## Mus musculus Cdc42ep4 Cdc42 effector protein 4

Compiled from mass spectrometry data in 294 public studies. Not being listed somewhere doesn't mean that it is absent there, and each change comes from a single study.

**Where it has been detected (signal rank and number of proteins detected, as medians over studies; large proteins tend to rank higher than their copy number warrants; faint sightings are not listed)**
• astrocytes [no. 1000 of 6800 (2 studies, 700 to 1400)]
• frontal cortex [no. 970 of 5400 (2 studies, 410 to 1500)]
• Purkinje cells [no. 750 of 2600 (1 study)]
• neural retina [no. 1300 of 6200 (2 studies, 1200 to 1400)]
• retina [no. 1200 of 4400 (13 studies, middle half 850 to 1300)]
• cerebellum [no. 1100 of 3600 (11 studies, middle half 720 to 1600)]
• dentate gyrus [no. 1200 of 3800 (2 studies, 860 to 1600)]
• forebrain [no. 1800 of 7600 (1 study)]
• thalamus [no. 2200 of 8800 (1 study)]
• sciatic nerve [no. 1700 of 5500 (6 studies, 1400 to 2100)]
• neocortex [no. 1700 of 5100 (1 study)]
• intestinal crypts [no. 1500 of 4100 (1 study)]
• olfactory bulb [no. 1800 of 5200 (2 studies, 1400 to 2100)]
• glomerulus [no. 2000 of 6200 (2 studies, 830 to 3100)]
• glomerular endothelial cells [no. 1600 of 4000 (1 study)]
• peripheral nerve [no. 1400 of 2900 (1 study)]
• lens fiber cells [no. 1300 of 2300 (1 study)]
• prefrontal cortex [no. 2000 of 5600 (4 studies, 1700 to 3100)]
• midbrain [no. 1900 of 5100 (1 study)]
• lung [no. 2100 of 6000 (16 studies, middle half 1600 to 2500)]
• kidney glomerulus [no. 2500 of 8800 (1 study)]
• brain endothelial cells [no. 1800 of 4300 (5 studies, 1100 to 2500)]
• brain [no. 2000 of 5600 (34 studies, middle half 1800 to 2400)]
• cortical GFP-negative cells [no. 1800 of 3900 (2 studies, 1000 to 2500)]
• dorsal root ganglion [no. 2500 of 7900 (3 studies, 2300 to 3600)]
• MH22a cells [no. 2300 of 6300 (1 study)]
• abscess interface (Mus musculus with Staphylococcus aureus) [no. 1400 of 2200 (1 study)]
• gonadal adipose tissue [no. 2400 of 6400 (1 study)]
• intestine [no. 2600 of 7600 (3 studies, 2600 to 2900)]
• mini-oocytes [no. 2400 of 6000 (1 study)]
• cortical neurons [no. 2400 of 6000 (5 studies, 1800 to 3800)]
• embryonic cerebral cortex [no. 2500 of 6200 (2 studies, 2400 to 2500)]
• liver sinusoidal endothelial cells [no. 2500 of 6500 (1 study)]
• NIH-3T3 cells [no. 2600 of 6800 (1 study)]
• hepatocytes [no. 2300 of 5300 (2 studies, 680 to 3900)]
• circle of Willis [no. 2000 of 4000 (1 study)]
• subcutaneous white adipose tissue [no. 2700 of 7100 (2 studies, 2300 to 3100)]
• embryo head [no. 2700 of 7400 (1 study)]
• striatum [no. 2400 of 5700 (7 studies, 1400 to 3100)]
• primary hepatocytes [no. 2300 of 4900 (2 studies, 1500 to 3000)]
• CGR8 cells [no. 2500 of 6000 (1 study)]
• hepatoma cells [no. 3100 of 8600 (1 study)]
• adipose tissue [no. 2700 of 6500 (1 study)]
• hippocampus [no. 2500 of 5800 (19 studies, middle half 2100 to 2800)]
• aorta [no. 2200 of 4400 (3 studies, 2000 to 2500)]
• small intestine [no. 2400 of 5200 (1 study)]
• glomeruli [no. 3400 of 9700 (1 study)]
• pluripotent stem cells [no. 2900 of 7000 (1 study)]
• lung adenocarcinoma cells [no. 2600 of 5500 (1 study)]
• IMG microglial cells [no. 3200 of 8100 (1 study)]
• RAW264.7 cells [no. 2400 of 4500 (2 studies, 1900 to 2900)]
• hypothalamus [no. 2800 of 6300 (5 studies, 1600 to 4000)]
• posterior presomitic mesoderm [no. 3100 of 7400 (1 study)]
• N9 microglia [no. 2900 of 6300 (1 study)]
• soleus muscle [no. 2200 of 3600 (2 studies, 1600 to 2800)]
• anterior presomitic mesoderm [no. 3100 of 7500 (1 study)]
• visceral adipose tissue [no. 2900 of 6300 (2 studies, 1900 to 4000)]
• paw skin [no. 3100 of 6900 (2 studies, 2800 to 3300)]
• cortical neurons (Mus musculus with West Nile virus) [no. 2600 of 4800 (1 study)]
• blood myeloid cells [no. 2900 of 6000 (1 study)]
• cortex [no. 2800 of 5400 (2 studies, 2700 to 2900)]
• mesangial cells [no. 2200 of 3500 (1 study)]
• somites [no. 3300 of 7500 (1 study)]
• cerebral cortex [no. 3100 of 6500 (10 studies, middle half 2600 to 3600)]
• peritoneal macrophages [no. 3200 of 6800 (1 study)]
• embryonic stem cells [no. 2900 of 5600 (13 studies, middle half 2600 to 4100)]
• nucleus accumbens [no. 2900 of 5400 (1 study)]
• subcutaneous adipose tissue [no. 3100 of 6200 (2 studies, 2500 to 3700)]
• spinal cord [no. 2300 of 3500 (3 studies, 1800 to 3000)]
• dentate gyrus granule cell layer [no. 2500 of 3700 (1 study)]
• muscle stem cells [no. 3100 of 5900 (2 studies, 1800 to 4400)]
• corpus callosum [no. 2900 of 5100 (2 studies)]
• colon epithelial cells [no. 3400 of 6800 (1 study)]
• immortalized bone marrow-derived macrophages [no. 3300 of 6300 (1 study)]
• large intestine [no. 3500 of 7300 (1 study)]
• epididymal white adipose tissue [no. 3100 of 5500 (4 studies, 2000 to 4200)]
• liver [no. 3300 of 6000 (33 studies, middle half 2700 to 3600)]
• round spermatids [no. 3600 of 7000 (1 study)]
• primary neurons [no. 4100 of 9200 (1 study)]
• Hepa 1-6 cells [no. 3400 of 6100 (2 studies, 2500 to 4300)]
• C2C12 cells [no. 3700 of 7200 (1 study)]
• stomach [no. 3900 of 7700 (3 studies, 2600 to 4500)]
• gonadal white adipocytes [no. 3900 of 7600 (1 study)]
• gastruloids [no. 2900 of 4400 (1 study)]
• heart [no. 3000 of 4600 (3 studies, 2700 to 3200)]
• mammary xenograft tumor (Homo sapiens with Mus musculus) [no. 4100 of 8100 (1 study)]
• J774A.1 cells [no. 3500 of 5900 (1 study)]
• hippocampal neurons [no. 3900 of 7300 (2 studies, 2400 to 5400)]
• spleen [no. 4200 of 8300 (5 studies, 3300 to 5800)]
• fibroblasts [no. 4200 of 7900 (1 study)]
• kidney [no. 3900 of 6700 (6 studies, 3000 to 4600)]
• microglia [no. 3800 of 6300 (5 studies, 3000 to 4200)]
• pancreas [no. 4300 of 7900 (1 study)]
• head [no. 3700 of 5800 (1 study)]
• lung tumor [no. 3600 of 5500 (1 study)]
• lung fibroblasts [no. 4200 of 7100 (1 study)]
• embryo [no. 3800 of 5700 (1 study)]
• pancreatic islets [no. 4200 of 7000 (2 studies, 3100 to 5300)]
• primary myoblasts [no. 4000 of 6000 (1 study)]
• spinal cord stem cell cultures [no. 4500 of 7700 (1 study)]
• embryonic fibroblasts [no. 4300 of 6900 (9 studies, middle half 3700 to 4500)]
• neuroblastoma tumor [no. 4700 of 8200 (2 studies, 4000 to 5500)]
• spermatogonia [no. 4500 of 7300 (1 study)]
• pancreatic cancer cells [no. 4400 of 7100 (1 study)]
• brown adipose tissue [no. 4100 of 6100 (3 studies, 2700 to 4700)]
• ML-1 cells [no. 4500 of 7100 (1 study)]
• bone marrow-derived macrophages [no. 4500 of 7100 (4 studies, 2600 to 4700)]
• testis [no. 5000 of 8500 (4 studies, 3100 to 5800)]
• B16-F10 cells [no. 4700 of 7400 (1 study)]
• podocytes [no. 4900 of 7400 (1 study)]
• colon [no. 5100 of 7500 (3 studies, 2200 to 6400)]
• CD8+ T cells [no. 5200 of 7700 (1 study)]

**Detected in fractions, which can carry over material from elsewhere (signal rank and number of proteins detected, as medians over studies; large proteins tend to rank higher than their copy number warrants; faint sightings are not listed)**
• cerebellum, synaptic membranes [no. 380 of 3000 (1 study)]
• bone marrow-derived dendritic cells, phagosomes [no. 520 of 2300 (1 study)]
• RAW264.7 cells, phagosomes [no. 610 of 2800 (1 study)]
• brain microvessels, microvascular fragments [no. 1700 of 9100 (1 study)]
• lung, nuclear extract [no. 2100 of 7400 (1 study)]

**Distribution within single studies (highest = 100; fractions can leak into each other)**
• glomerular endothelial cells 100, mesangial cells 42
• brain 100, liver 42, kidney 42
• microglia 100, cultured microglia 31, BV-2 cells 24
• cerebellum 100, hippocampus 47, cerebral cortex 44
• brain 100, liver 43, kidney 36
• brain 100, lung 80, liver 70, subcutaneous white adipose tissue 64, down to kidney 31
• sciatic nerve 100, dorsal root ganglion 45, paw skin 37, dorsal spinal cord 36
• fractions of neural stem cells: whole 100, nucleus 57, cytosol 44
• cerebellum 100, tectum 25, striatum 24, septum 22, down to frontal cortex 20

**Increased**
• 4 weeks vs 1 week of age — brain of C57BL/6J mice — 1.7-fold (n=9)
• sepsis-associated acute kidney injury vs sepsis without kidney injury, both 24 h after LPS — kidney of adult male C57BL/6 mice — 1.6-fold (n=6)
• hepatocyte-specific Atg7 knockout vs control — cytoplasmic fraction of livers from 3-month-old C57BL/6 mice — 3.5-fold
• Neisseria OMVs (50 µg/mL, 24 h) vs PBS — mouse macrophages in culture — 2-fold (n=3)
• LPS (100 ng/ml, 24 h) vs untrained — macrophages differentiated in culture from mouse Hoxb8 progenitors with M-CSF — 1.7-fold (n=4)
• poly(I:C) (10 µg/ml, 24 h) vs untrained — macrophages differentiated in culture from mouse Hoxb8 progenitors with M-CSF — 1.9-fold (n=4)
• 4F mini-oocytes (day 21) vs in vivo fully grown oocytes — oocyte-like cells (mini-oocytes) induced in culture from mouse embryonic stem cells vs fully grown oocytes collected from ovaries of mice — 5.3-fold (n=3)
• 8F mini-oocytes (day 21) vs in vivo fully grown oocytes — oocyte-like cells (mini-oocytes) induced in culture from mouse embryonic stem cells vs fully grown oocytes collected from ovaries of mice — 14-fold (n=3)
• early pachytene vs zygotene spermatocytes — sorted male germ cells from mouse testis — quantified only in Early pachytene (n=3)

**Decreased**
• high-fat diet vs normal chow diet — aorta arch of adult male Ldlr-/- mice — 1.6-fold (n=5)
• GATA-2 -77 enhancer mutant vs wild type — FACS-sorted blood progenitor cells from mice — 1.6-fold (n=3)
• methyl beta-cyclodextrin (24 h) vs vehicle — membrane fraction of bone marrow cells from INR leukemic mice cultured ex vivo — 1.9-fold (n=3)
• DSS colitis day 38 vs healthy — decellularized extracellular matrix of colon from mice — 2.4-fold (n=5)
• wild-type C. rodentium-attached cells (6 dpi) vs uninfected — EpCAM+ colonic epithelial cells sorted from distal colon of C57BL/6 mice — 1.5-fold (n=3)
• CRM12 C. rodentium-attached cells (6 dpi) vs uninfected — EpCAM+ colonic epithelial cells sorted from distal colon of C57BL/6 mice — 1.5-fold (n=3)
• 2i + LIF medium vs serum + LIF medium — 46C mouse embryonic stem cells — 1.7-fold (n=2)
• 6-AN/Cys@ZIF-8 (24 h) vs untreated — mouse Hepa1-6 hepatoma cells — 1.9-fold (n=4)
• Foxn1 overexpression vs GFP control, both in normoxia — cultured mouse keratinocytes co-cultured with dermal fibroblasts — 1.5-fold
• 4 weeks vs 1 week of age — kidney of C57BL/6J mice — 1.8-fold (n=10)
• IgE and IL-33 vs untreated — cultured primary mouse mast cells — 2.2-fold (n=4)
• 24 h 2D culture of primary hepatocytes vs whole liver — primary hepatocytes isolated from liver of adult male C57BL/6NTac mice and 2D-cultured vs liver of adult male C57BL/6NTac mice — 4-fold (n=8)
• round spermatids vs late diplotene spermatocytes — sorted male germ cells from mouse testis — 2.2-fold (n=3)
• zygotene vs leptotene spermatocytes — sorted male germ cells from mouse testis — quantified only in Leptotene (n=3)

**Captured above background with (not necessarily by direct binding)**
• astrocyte TurboID pull-down vs tdTomato control pull-down, both PBS-injected — streptavidin pull-downs of biotinylated proteins from cortex of adult mice with astrocyte-specific AAV expression — 16-fold (n=3)
• astrocyte TurboID pull-down vs tdTomato control pull-down, both LPS-injected — streptavidin pull-downs of biotinylated proteins from cortex of adult mice with astrocyte-specific AAV expression — 42-fold (n=3)
• PROX1 pull-down vs IgG control, with benzonase — benzonase-treated chromatin immunoprecipitates from formaldehyde-crosslinked liver of C57BL/6N mice — quantified only in PROX1 (n=4)

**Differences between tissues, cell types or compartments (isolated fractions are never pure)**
• isolated brain endothelial cells vs full brain tissue — Mus musculus — 2.8-fold higher (n=4)
• cerebellum vs hippocampus, males — Mus musculus synaptic membranes — 6.5-fold higher (n=4)
• cerebellum vs frontal cortex — Mus musculus — 4.8-fold higher (n=8)
• GFP-positive interneurons vs GFP-negative cells, both from sham mice — Mus musculus — 2.9-fold lower (n=6)
• kidney vs brain — Mus musculus — 2.4-fold lower (n=2)
• kidney vs brain — Mus musculus — 2.8-fold lower (n=2)
• liver vs brain — Mus musculus — 2.4-fold lower (n=2)
• liver vs brain — Mus musculus — 2.3-fold lower (n=2)
• lung vs liver, ZT7 — Mus musculus nuclear extract — 2.3-fold higher (n=3)
• mesangial cells vs endothelial cells — Mus musculus — 2.3-fold lower (n=5)
• nucleus vs whole cell input — mouse neural stem cells — 1.5-fold lower (n=4)
• podocytes vs endothelial cells — Mus musculus — quantified only in endothelial (n=5)

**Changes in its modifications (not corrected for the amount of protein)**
• S103 phosphorylation (Q9JM96): insulin (100 nM, 10 min) vs no insulin, in dexamethasone-treated cells — mouse 3T3-L1 adipocytes differentiated in culture — 2-fold lower (n=4)
• S103 phosphorylation (Q9JM96): dexamethasone vs untreated, both unstimulated — mouse 3T3-L1 adipocytes differentiated in culture — 4.9-fold higher (n=4)
• S116 phosphorylation (Q9JM96): insulin stimulation vs no insulin, both untreated — 3T3-L1 adipocytes differentiated in culture from fibroblasts — 1.5-fold lower (n=4)
• S116 phosphorylation (Q9JM96): dexamethasone vs untreated, both unstimulated — mouse 3T3-L1 adipocytes differentiated in culture — 2.3-fold higher (n=4)
• S116 phosphorylation (Q9JM96): ruxolitinib and EPO vs EPO alone, wild-type JAK2 — mouse Ba/F3 pro-B cells expressing JAK2 — 1.8-fold higher (n=4)
• S116 phosphorylation (Q9JM96): MEK inhibitor vs DMSO — mouse Ba/F3 pro-B cells expressing JAK2 V617F — quantified only in MEK inhibitor (n=4)
• S116 phosphorylation (Q9JM96): HBSS starvation (1 h) vs fed DMEM, in ULK1-re-expressing cells — ULK1/ULK2 double knockout mouse embryonic fibroblasts — 1.7-fold higher (n=5)
• S116 phosphorylation (Q9JM96): 1-NM-PP1 vs DMSO pretreatment, both with 4OHT induction — Erk1-knockout, Erk2-null mouse embryonic stem cells expressing analogue-sensitive Erk2 Q103A and inducible cRAF-ErT2 — 1.5-fold higher (n=3)
• S136 phosphorylation (Q9JM96): insulin (100 nM, 10 min) vs no insulin, in antimycin A-treated cells — mouse 3T3-L1 adipocytes differentiated in culture — 1.9-fold lower (n=4)
• S136 phosphorylation (Q9JM96): TNF vs untreated, both insulin-stimulated — mouse 3T3-L1 adipocytes differentiated in culture — 1.6-fold higher (n=4)
• S136 phosphorylation (Q9JM96): EPO vs untreated, wild-type JAK2 — mouse Ba/F3 pro-B cells expressing JAK2 — 8.5-fold lower (n=4)
• S136 phosphorylation (Q9JM96): 5 min of epiblast-like cell induction vs untreated — mouse embryonic stem cells (E14TG2a) differentiated towards epiblast-like cells — 4.1-fold higher (n=4)
• S136 phosphorylation (Q9JM96): 30 min of epiblast-like cell induction vs untreated — mouse embryonic stem cells (E14TG2a) differentiated towards epiblast-like cells — 6.5-fold higher (n=4)
• S136 phosphorylation (Q9JM96): 1 h of epiblast-like cell induction vs untreated — mouse embryonic stem cells (E14TG2a) differentiated towards epiblast-like cells — 6.1-fold higher (n=4)
• S136 phosphorylation (Q9JM96): 24 h of epiblast-like cell induction vs untreated — mouse embryonic stem cells (E14TG2a) differentiated towards epiblast-like cells — 15-fold higher (n=4)
• S136 phosphorylation (Q9JM96): 72 h of epiblast-like cell induction vs untreated — mouse embryonic stem cells (E14TG2a) differentiated towards epiblast-like cells — 6.9-fold higher (n=4)
• S136 phosphorylation (Q9JM96): BVD-523 vs no inhibitor, Erk1 R84S, day 3 — mouse NIH3T3 cell clones stably expressing human Erk1 — 7.9-fold lower (n=3)
• S136 and/or S140 phosphorylation (Q9JM96): LY2090314 (100 nM, 20 min) vs DMSO — mouse 3T3-L1 adipocytes differentiated in culture — 4.9-fold lower (n=4)
• S140 phosphorylation (Q9JM96): insulin (100 nM, 10 min) vs no insulin, in control cells — mouse 3T3-L1 adipocytes differentiated in culture — 1.6-fold lower (n=6)
• S140 phosphorylation (Q9JM96): insulin (100 nM, 10 min) vs no insulin, in antimycin A-treated cells — mouse 3T3-L1 adipocytes differentiated in culture — 1.9-fold lower (n=4)
• S140 phosphorylation (Q9JM96): TNF vs untreated, both insulin-stimulated — mouse 3T3-L1 adipocytes differentiated in culture — 1.6-fold higher (n=4)
• S140 phosphorylation (Q9JM96): 30 min of epiblast-like cell induction vs untreated — mouse embryonic stem cells (E14TG2a) differentiated towards epiblast-like cells — 7.8-fold higher (n=4)
• S140 phosphorylation (Q9JM96): 24 h of epiblast-like cell induction vs untreated — mouse embryonic stem cells (E14TG2a) differentiated towards epiblast-like cells — 19-fold higher (n=4)
• S140 phosphorylation (Q9JM96): 72 h of epiblast-like cell induction vs untreated — mouse embryonic stem cells (E14TG2a) differentiated towards epiblast-like cells — 8.3-fold higher (n=4)
• S140 phosphorylation (Q9JM96): TrkC D240A;D242A knock-in vs wild type — hippocampus of 4-week-old mice — 1.3-fold lower (n=4)
• S140 phosphorylation (Q9JM96): long-acting glucagon analogue vs vehicle, chow diet — liver of mice — 2.2-fold lower (n=4)
• S165 phosphorylation (Q9JM96): 32 °C vs 37 °C, both in 350 mOsm/l medium — quiescent primary lung fibroblasts from mice, grown to confluence in culture — 1.5-fold lower (n=2)
• S308 phosphorylation (Q9JM96): insulin (100 nM, 10 min) vs no insulin, in control cells — mouse 3T3-L1 adipocytes differentiated in culture — 2.7-fold higher (n=6)
• S64 phosphorylation (Q9JM96): BCNU and auranofin (2 h) vs untreated, both without insulin — 3T3-L1 adipocytes differentiated in culture from fibroblasts — 2.1-fold lower (n=4)
• S64 phosphorylation (Q9JM96): BCNU and auranofin (2 h) vs untreated, both stimulated with insulin — 3T3-L1 adipocytes differentiated in culture from fibroblasts — 1.8-fold lower (n=4)